**Paat – ATPase PAAT in Mus musculus [Q9D2Q3]**

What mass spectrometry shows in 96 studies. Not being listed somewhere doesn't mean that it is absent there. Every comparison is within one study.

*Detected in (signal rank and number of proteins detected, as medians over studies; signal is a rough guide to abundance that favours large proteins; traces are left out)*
• preCFU-E bone marrow progenitors [#750 of 4400 (1 study)]
• forepaw [#510 of 1800 (1 study)]
• immortalized macrophages [#1600 of 4900 (1 study)]
• Hoxb8 progenitor cells [#2000 of 4800 (1 study)]
• lung [#3000 of 9100 (3 studies, 1000 to 5700)]
• late 1-cell embryo [#2500 of 5200 (2 studies)]
• full-grown oocytes [#2300 of 4200 (1 study)]
• T-cell blasts [#2400 of 4100 (1 study)]
• late 2-cell embryo [#2700 of 5200 (2 studies, 2600 to 2800)]
• MII oocytes [#2700 of 5200 (2 studies, 2600 to 2800)]
• spermatogonia [#2900 of 5900 (2 studies, 2300 to 3500)]
• hepatoma cells [#3500 of 8600 (1 study)]
• Hepa 1-6 cells [#3300 of 7800 (1 study)]
• soleus muscle [#2700 of 4800 (1 study)]
• embryo [#2900 of 5400 (2 studies, 1800 to 4000)]
• round spermatids [#3300 of 7000 (1 study)]
• oocytes [#2400 of 3700 (1 study)]
• neural stem cells [#3300 of 6200 (2 studies, 1100 to 5600)]
• Neuro-2a cells [#3600 of 7200 (2 studies, 3000 to 4300)]
• CD8+ T cells [#3400 of 6200 (4 studies, 2300 to 4400)]
• primary myoblasts [#3400 of 6000 (1 study)]
• Ba/F3 cells [#3400 of 5700 (1 study)]
• spermatocytes [#3800 of 7000 (1 study)]
• natural killer cells [#3100 of 4600 (1 study)]
• mIMCD3 cells [#3400 of 5400 (1 study)]
• embryonic stem cells [#3400 of 5300 (11 studies, middle half 2100 to 3700)]
• testis [#4200 of 8400 (3 studies, 3400 to 6100)]
• CGR8 cells [#3600 of 6000 (1 study)]
• lung adenocarcinoma cells [#3500 of 5500 (1 study)]
• B16-F10 cells [#4300 of 7400 (1 study)]
• cortical neurons [#4700 of 8600 (1 study)]
• BMA3.1A7 cells [#3800 of 5500 (1 study)]
• brain [#4100 of 6600 (5 studies, 3900 to 6400)]
• LM3 cells [#3900 of 5800 (1 study)]
• mini-oocytes [#4000 of 6000 (1 study)]
• hippocampal neurons [#4700 of 8000 (1 study)]
• embryonic fibroblasts [#4200 of 6400 (11 studies, middle half 3000 to 5000)]
• Th2 cells [#4500 of 7200 (1 study)]
• anterior presomitic mesoderm [#4800 of 7800 (1 study)]
• colon [#5400 of 9400 (2 studies, 4200 to 6500)]
• BV-2 cells [#4700 of 7100 (2 studies, 4200 to 5100)]
• somites [#5000 of 7800 (1 study)]
• pancreatic islets [#5300 of 8500 (2 studies, 4900 to 5600)]
• IMG microglial cells [#5300 of 8300 (1 study)]
• B cells [#5200 of 7500 (1 study)]
• MIN6 cells [#5800 of 8300 (1 study)]

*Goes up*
• LPS + IL-4 stimulation vs naive — primary B cells from mouse lymph nodes, activated in culture — quantified only in LPS + IL-4 (n=3)
• activated vs naive — primary B cells from mouse lymph nodes — 4.3-fold (n=3)
• LPS and IL-4 (24 h) vs naive — CD19+ B cells sorted from lymph nodes of adult C57BL/6 mice — 2-fold (n=3)
• anti-CD40 + IL-4 (40 h) vs naive — B cells purified from lymph nodes of adult C57BL/6 mice — 3-fold (n=3)
• anti-IgM (40 h) vs naive — B cells purified from lymph nodes of adult C57BL/6 mice — 3.1-fold (n=3)
• anti-IgM + anti-CD40 (40 h) vs naive — B cells purified from lymph nodes of adult C57BL/6 mice — 4.3-fold (n=3)
• anti-IgM + anti-CD40 + IL-4 (40 h) vs naive — B cells purified from lymph nodes of adult C57BL/6 mice — 5.4-fold (n=3)
• anti-IgM + IL-4 (40 h) vs naive — B cells purified from lymph nodes of adult C57BL/6 mice — 6-fold (n=3)
• CD3/CD28 activation for 24 h vs non-stimulated, empty vector — primary CD4+ T cells from mice transduced with an empty vector — 3.3-fold (n=4)
• CD3/CD28 activation for 48 h vs non-stimulated, empty vector — primary CD4+ T cells from mice transduced with an empty vector — 4.3-fold (n=4)
• CD3/CD28 stimulation for 48 h vs not stimulated, Foxk1 knockout — CD8+ T cells from wild-type mice — 5.8-fold (n=4)
• wild-type C. rodentium-attached cells (6 dpi) vs uninfected — EpCAM+ colonic epithelial cells sorted from distal colon of C57BL/6 mice — 1.5-fold (n=3)
• CRM12 C. rodentium-attached cells (6 dpi) vs uninfected — EpCAM+ colonic epithelial cells sorted from distal colon of C57BL/6 mice — 1.4-fold (n=3)
• LPS (24 h) vs untreated, in wild type cells — immortalized adult-derived mouse microglial (IMG) cells — 1.8-fold (n=3)
• LPS (24 h) vs untreated, in Kdm5b knockout cells — immortalized adult-derived mouse microglial (IMG) cells — 1.7-fold (n=3)
• ethanol vs untreated, in wild-type cells — mouse kidney medullary (KM) cells — quantified only in WT EtOH (n=3)
• postnatal day 15 vs day 10 — oocytes isolated from mouse ovaries — 2.2-fold (n=6)

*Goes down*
• Myc knockout vs control — splenic follicular B cells from mice, sorted and activated in culture with anti-IgM and IL-4 for 24 h — 1.7-fold (n=3)
• rapamycin vs no rapamycin, both with anti-IgM + anti-CD40 + IL-4 — primary B cells from mouse lymph nodes, activated in culture — 2-fold (n=3)
• MYCi361 vs untreated, both activated — primary B cells from mouse lymph nodes — 1.5-fold (n=3)
• 4 weeks vs 1 week of age — brain of C57BL/6J mice — 2.1-fold (n=9)
• T-cadherin siRNA vs control siRNA — C2C12 mouse myotubes — 1.5-fold (n=4)
• PD184352 (2 uM) vs no inhibitor, both GP33-stimulated for 24 h — CD8 T cells sorted from lymph nodes of P14 TCR-transgenic mice after in vitro peptide stimulation — 1.5-fold (n=3)
• cycloheximide vs none, during 4.5 h anti-CD3 restimulation, wild type — in vitro activated cytotoxic T lymphocytes from mouse, maintained in IL-2 — 2.3-fold (n=4)
• cycloheximide vs none, during 4.5 h anti-CD3 restimulation, Usp30 knockout — in vitro activated cytotoxic T lymphocytes from mouse, maintained in IL-2 — 1.6-fold (n=4)
• Clpp knockout plus Lonp1 knockdown vs control — immortalized mouse embryonic fibroblasts — quantified only in control (n=3)
• Lonp1 siRNA knockdown vs non-targeting siRNA, both in Clpp knockout cells — immortalized mouse embryonic fibroblasts — quantified only in CLPP KO (n=3)
• Elp3 knockout vs control, both with 50 nM rapamycin — mouse EPP2 pancreatic cancer cells with doxycycline-induced Cas9 — 1.5-fold (n=5)
• 50 nM rapamycin (40 h) vs DMSO in Elp3 knockout cells — mouse EPP2 pancreatic cancer cells with doxycycline-induced Cas9 — 1.7-fold (n=5)
• day 4 neutrophils vs day 0 progenitors, control cells — neutrophils differentiated from mouse Hoxb8 cells for 4 days vs mouse Hoxb8 cell-derived progenitors, before differentiation — quantified only in d0 control (n=3)
• LPS (6 h) vs untreated, in MARCKS knockout cells — immortalized mouse macrophages with CRISPR MARCKS knockout — 1.5-fold (n=3)
• LPS (24 h) vs untreated, in MARCKS knockout cells — immortalized mouse macrophages with CRISPR MARCKS knockout — 2.5-fold (n=3)
• 4F mini-oocytes (day 21) vs in vivo fully grown oocytes — oocyte-like cells (mini-oocytes) induced in culture from mouse embryonic stem cells vs fully grown oocytes collected from ovaries of mice — 3.6-fold (n=3)
• 8F mini-oocytes (day 21) vs in vivo fully grown oocytes — oocyte-like cells (mini-oocytes) induced in culture from mouse embryonic stem cells vs fully grown oocytes collected from ovaries of mice — 2.8-fold (n=3)
• 4 weeks vs 1 week of age — spleen of C57BL/6J mice — 1.6-fold (n=10)
• 8 weeks vs 4 weeks of age — spleen of C57BL/6J mice — 1.6-fold (n=10)

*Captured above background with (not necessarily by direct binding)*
• SMNDC1 pull-down vs control pull-down — alpha-TC1.6 mouse pancreatic alpha cells — quantified only in SMNDC1 IP (n=2)
• SMNDC1 pull-down vs control pull-down — beta-TC3 mouse pancreatic beta cells — quantified only in SMNDC1 IP (n=2)
• Homer1 intrabody-TurboID vs control TurboID — biotinylated proteins captured from hippocampal CA1 pyramidal neurons of mice — quantified only in Homer1-TurboID (n=4)

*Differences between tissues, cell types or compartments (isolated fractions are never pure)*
• Lgr5-high cells vs Lgr5-low cells — Mus musculus — 1.7-fold higher (n=12)
• TIS vs parental cell lysate — Mus musculus T-cell blasts — 110-fold lower (n=3)
• exosomes vs parental cell lysate — Mus musculus T-cell blasts — 5.2-fold lower (n=3)

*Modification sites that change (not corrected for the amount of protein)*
• S423 phosphorylation (Q9D2Q3): insulin stimulation vs no insulin, both untreated — 3T3-L1 adipocytes differentiated in culture from fibroblasts — 1.7-fold higher (n=4)
• S423 phosphorylation (Q9D2Q3): insulin (100 nM, 10 min) vs no insulin, in control cells — mouse 3T3-L1 adipocytes differentiated in culture — 2.3-fold higher (n=6)
• S423 phosphorylation (Q9D2Q3): insulin (100 nM, 10 min) vs no insulin, in antimycin A-treated cells — mouse 3T3-L1 adipocytes differentiated in culture — 3-fold higher (n=4)
• S423 phosphorylation (Q9D2Q3): ruxolitinib and EPO vs EPO alone, wild-type JAK2 — mouse Ba/F3 pro-B cells expressing JAK2 — 2-fold lower (n=4)
• S423 phosphorylation (Q9D2Q3): MEK inhibitor vs DMSO — mouse Ba/F3 pro-B cells expressing JAK2 V617F — quantified only in DMSO (n=4)
• S423 phosphorylation (Q9D2Q3): quizartinib (24 h) vs untreated — mouse Ba/F3 cells expressing FLT3-ITD with the insertion in the juxtamembrane domain — 2.7-fold lower (n=4)
• S423 phosphorylation (Q9D2Q3): quizartinib (24 h) vs untreated — mouse Ba/F3 cells expressing FLT3-ITD with the insertion in the tyrosine kinase domain — 2.3-fold lower (n=4)
• S423 phosphorylation (Q9D2Q3): Fgfr2 lacking exon 18 vs full-length Fgfr2 — mouse NMuMG mammary epithelial cells stably expressing the indicated construct — 1.5-fold higher (n=4)
• S435 phosphorylation (Q9D2Q3): pilocarpine-induced status epilepticus vs mock treatment, both 24 h after, diazepam given to both — hippocampus of adult male C57BL/6N mice — 1.3-fold higher (n=4)